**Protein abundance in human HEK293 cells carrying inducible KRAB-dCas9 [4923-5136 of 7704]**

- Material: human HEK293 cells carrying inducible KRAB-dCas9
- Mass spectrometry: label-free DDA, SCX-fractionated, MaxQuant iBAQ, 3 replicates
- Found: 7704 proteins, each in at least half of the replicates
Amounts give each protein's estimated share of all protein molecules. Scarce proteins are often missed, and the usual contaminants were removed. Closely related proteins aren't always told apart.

rank	gene	protein_id	amount (ppm)	seen_in
4923	UBR1	Q8IWV7	5.5	3/3
4924	APAF1	O14727	5.5	3/3
4925	COMMD5	Q9GZQ3	5.5	3/3
4926	JAK1	P23458	5.5	3/3
4927	SETD1A	O15047	5.5	3/3
4928	NFKBIB	Q15653	5.5	3/3
4929	ATF7IP	Q6VMQ6	5.5	3/3
4930	RILPL1	Q5EBL4	5.5	3/3
4931	STEAP3	Q658P3	5.5	3/3
4932	PDK1	Q15118	5.5	3/3
4933	MEAK7	Q6P9B6	5.5	3/3
4934	RAD54B	Q9Y620	5.5	3/3
4935	STK10	O94804	5.5	3/3
4936	MAPKAPK3	Q16644	5.5	3/3
4937	KCTD3	Q9Y597	5.5	3/3
4938	RPS6KA5	O75582	5.5	3/3
4939	DNAJC1	Q96KC8	5.5	3/3
4940	RABGAP1	Q9Y3P9	5.5	3/3
4941	VRK2	Q86Y07	5.5	3/3
4942	MFN1	Q8IWA4	5.5	3/3
4943	TOP3B	O95985	5.5	3/3
4944	ECT2	Q9H8V3	5.5	3/3
4945	HLA-DPA1	P20036	5.5	3/3
4946	SALL4	Q9UJQ4	5.5	3/3
4947	APC	P25054	5.4	3/3
4948	ACAP2	Q15057	5.4	3/3
4949	RB1	P06400	5.4	3/3
4950	FMNL2	Q96PY5	5.4	3/3
4951	OXR1	Q8N573	5.4	3/3
4952	CCDC28A	Q8IWP9	5.4	3/3
4953	PLA2G15	Q8NCC3	5.4	3/3
4954	SMARCA1	P28370	5.4	3/3
4955	UBE2F	Q969M7	5.4	3/3
4956	ENKD1	Q9H0I2	5.4	3/3
4957	SCNM1	Q9BWG6	5.4	3/3
4958	TIMM29	Q9BSF4	5.4	3/3
4959	ZFYVE21	Q9BQ24	5.4	3/3
4960	CDCA7	Q9BWT1	5.4	3/3
4961	EPS8	Q12929	5.4	3/3
4962	FAM169A	Q9Y6X4	5.4	3/3
4963	MMS22L	Q6ZRQ5	5.4	3/3
4964	TRMU	O75648	5.4	3/3
4965	POU3F2	P20265	5.4	3/3
4966	ELP4	Q96EB1	5.4	3/3
4967	GNPAT	O15228	5.4	3/3
4968	MAFG/MAFK	O15525	5.4	3/3
4969	MED6	O75586	5.4	3/3
4970	UBAP1	Q9NZ09	5.4	3/3
4971	ZNF281	Q9Y2X9	5.4	3/3
4972	BRD1	O95696	5.4	3/3
4973	KDSR	Q06136	5.4	3/3
4974	CENPO	Q9BU64	5.4	3/3
4975	ARL6	Q9H0F7	5.4	3/3
4976	CSNK1G2	P78368	5.4	3/3
4977	COX11	Q9Y6N1	5.3	3/3
4978	LIN9	Q5TKA1	5.3	3/3
4979	CALCOCO2	Q13137	5.3	3/3
4980	TMF1	P82094	5.3	3/3
4981	C2CD5	Q86YS7	5.3	3/3
4982	LRRC20	Q8TCA0	5.3	3/3
4983	SBF1	O95248	5.3	3/3
4984	NCOR1	O75376	5.3	3/3
4985	FRMD8	Q9BZ67	5.3	3/3
4986	JOSD1	Q15040	5.3	2/3
4987	STAM2	O75886	5.3	3/3
4988	HEATR5A	Q86XA9	5.3	3/3
4989	NKAPD1	Q6ZUT1	5.3	3/3
4990	YIPF3	Q9GZM5	5.3	3/3
4991	RNF14	Q9UBS8	5.3	3/3
4992	SEL1L	Q9UBV2	5.3	3/3
4993	CDC37L1	Q7L3B6	5.3	3/3
4994	H7C0C1	H7C0C1	5.3	3/3
4995	BET1L	Q9NYM9	5.3	3/3
4996	RAB11A	P62491	5.3	3/3
4997	FBLIM1	Q8WUP2	5.3	3/3
4998	SERPINB6	P35237	5.3	3/3
4999	YAE1	Q9NRH1	5.3	3/3
5000	DPH6	Q7L8W6	5.3	3/3
5001	PNKP	Q96T60	5.3	3/3
5002	MLX	Q9UH92	5.3	3/3
5003	STK25	O00506	5.3	3/3
5004	TMEM201	Q5SNT2	5.3	3/3
5005	FARS2	O95363	5.3	3/3
5006	GDE1	Q9NZC3	5.3	3/3
5007	ZMYM3	Q14202	5.2	3/3
5008	CEP97	Q8IW35	5.2	3/3
5009	MCUR1	Q96AQ8	5.2	2/3
5010	PPIP5K2	O43314	5.2	3/3
5011	CLN3	Q13286	5.2	3/3
5012	DGCR2	P98153	5.2	3/3
5013	SELENOW	P63302	5.2	2/3
5014	CTSZ	Q9UBR2	5.2	3/3
5015	ERLEC1	Q96DZ1	5.2	3/3
5016	MTFR1L	Q9H019	5.2	3/3
5017	NF1	P21359	5.2	3/3
5018	TMEM87A	Q8NBN3	5.2	3/3
5019	ZNF444	Q8N0Y2	5.2	3/3
5020	C11orf54	Q9H0W9	5.2	3/3
5021	ITM2B	Q9Y287	5.2	3/3
5022	REEP3	Q6NUK4	5.2	3/3
5023	PFKFB2	O60825	5.2	3/3
5024	RSAD1	Q9HA92	5.2	3/3
5025	TTI2	Q6NXR4	5.1	3/3
5026	R3HCC1L	Q7Z5L2	5.1	3/3
5027	MCRIP2	Q9BUT9	5.1	3/3
5028	ASB3	Q9Y575	5.1	3/3
5029	AP1G2	O75843	5.1	3/3
5030	SLC29A1	Q99808	5.1	3/3
5031	CCNY	Q8ND76	5.1	3/3
5032	CA14	Q9ULX7	5.1	3/3
5033	SLC12A9	Q9BXP2	5.1	3/3
5034	ANAPC10	Q9UM13	5.1	3/3
5035	PCNT	O95613	5.1	3/3
5036	HOXA5	P20719	5.1	3/3
5037	FYN	P06241	5.1	3/3
5038	PCBD2	Q9H0N5	5.1	2/3
5039	SLC35B2	Q8TB61	5.1	2/3
5040	ALKBH3	Q96Q83	5.1	3/3
5041	ARHGEF39	Q8N4T4	5.1	3/3
5042	PHKB	Q93100	5.1	3/3
5043	CCDC22	O60826	5.1	3/3
5044	MLLT1	Q03111	5.1	3/3
5045	INPP5B	P32019	5.1	3/3
5046	PNKD	Q8N490	5.1	3/3
5047	CAND2	O75155	5.1	3/3
5048	CNNM3	Q8NE01	5.1	3/3
5049	HEATR5B	Q9P2D3	5.1	3/3
5050	TNRC6A	Q8NDV7	5	3/3
5051	JUND	P17535	5	3/3
5052	ARL5B	Q96KC2	5	3/3
5053	ZNF579	Q8NAF0	5	3/3
5054	GABPB1	Q06547	5	3/3
5055	NADSYN1	Q6IA69	5	3/3
5056	THEM6	Q8WUY1	5	3/3
5057	SMYD2	Q9NRG4	5	3/3
5058	BORCS5	Q969J3	5	3/3
5059	VAT1L	Q9HCJ6	5	2/3
5060	EYA4	O95677	5	3/3
5061	HIP1	O00291	5	3/3
5062	INTS6	Q9UL03	5	3/3
5063	PGS1	Q32NB8	5	3/3
5064	SPPL2A	Q8TCT8	5	2/3
5065	GPRASP2	Q96D09	5	3/3
5066	SNX18	Q96RF0	5	3/3
5067	VARS2	Q5ST30	5	3/3
5068	NRM	Q8IXM6	4.9	3/3
5069	CPLX1	O14810	4.9	3/3
5070	DOCK1	Q14185	4.9	3/3
5071	GUSB	P08236	4.9	3/3
5072	DNAJC15	Q9Y5T4	4.9	3/3
5073	OIP5	O43482	4.9	3/3
5074	PKMYT1	Q99640	4.9	3/3
5075	THADA	Q6YHU6	4.9	3/3
5076	MEIS1	O00470	4.9	3/3
5077	FAM3A	P98173	4.9	3/3
5078	OSGEPL1	Q9H4B0	4.9	3/3
5079	TBCEL	Q5QJ74	4.9	3/3
5080	STAG1	Q8WVM7	4.9	3/3
5081	UBE2J1	Q9Y385	4.9	3/3
5082	ESCO2	Q56NI9	4.9	3/3
5083	CCDC9	A0A2R8Y4Z8	4.9	3/3
5084	SLC25A10	Q9UBX3	4.9	3/3
5085	MMP24OS	A0A0U1RRL7	4.9	2/3
5086	TUT1	Q9H6E5	4.9	3/3
5087	PXMP2	Q9NR77	4.9	3/3
5088	KLHL11	Q9NVR0	4.9	3/3
5089	HIP1R	O75146	4.9	3/3
5090	RSBN1	Q5VWQ0	4.9	3/3
5091	CDCA2	Q69YH5	4.9	3/3
5092	MSRA	Q9UJ68	4.9	3/3
5093	CYP2S1	Q96SQ9	4.8	3/3
5094	RBM4B	Q9BQ04	4.8	3/3
5095	FBXL19	Q6PCT2	4.8	3/3
5096	CHKA	P35790	4.8	3/3
5097	EP400	Q96L91	4.8	3/3
5098	VPS18	Q9P253	4.8	3/3
5099	FAM20B	O75063	4.8	3/3
5100	ZKSCAN8	Q15776	4.8	3/3
5101	ARHGAP12	Q8IWW6	4.8	3/3
5102	MACIR	Q96GV9	4.8	3/3
5103	MED25	Q71SY5	4.8	3/3
5104	RMI2	Q96E14	4.8	3/3
5105	SP2	Q02086	4.8	3/3
5106	SCAF1	Q9H7N4	4.8	3/3
5107	TSPAN15	O95858	4.8	3/3
5108	AEBP2	Q6ZN18	4.8	3/3
5109	TUSC3	Q13454	4.8	3/3
5110	FAM210A	Q96ND0	4.8	3/3
5111	PNMA1	Q8ND90	4.8	3/3
5112	TSEN2	Q8NCE0	4.8	3/3
5113	JPH1	Q9HDC5	4.8	3/3
5114	ZBTB33	Q86T24	4.8	3/3
5115	USP1	O94782	4.8	3/3
5116	OS9	Q13438	4.8	3/3
5117	GDAP2	Q9NXN4	4.8	3/3
5118	GALK2	Q01415	4.8	3/3
5119	KLF8	O95600	4.8	3/3
5120	TSC2	P49815	4.8	3/3
5121	MED26	O95402	4.8	3/3
5122	STX10	O60499	4.8	3/3
5123	FPGS	Q05932	4.7	3/3
5124	COG8	Q96MW5	4.7	3/3
5125	NEDD4L	Q96PU5	4.7	3/3
5126	THAP12	O43422	4.7	3/3
5127	LRRC42	Q9Y546	4.7	3/3
5128	FAM118A	Q9NWS6	4.7	3/3
5129	mCherry	mCherry	4.7	3/3
5130	RTN4IP1	Q8WWV3	4.7	3/3
5131	GAMT	Q14353	4.7	3/3
5132	ALG13	Q9NP73	4.7	3/3
5133	CLDND1	Q9NY35	4.7	3/3
5134	IFT56	A0AVF1	4.7	3/3
5135	ABL2	P42684	4.7	3/3
5136	POMGNT2	Q8NAT1	4.7	3/3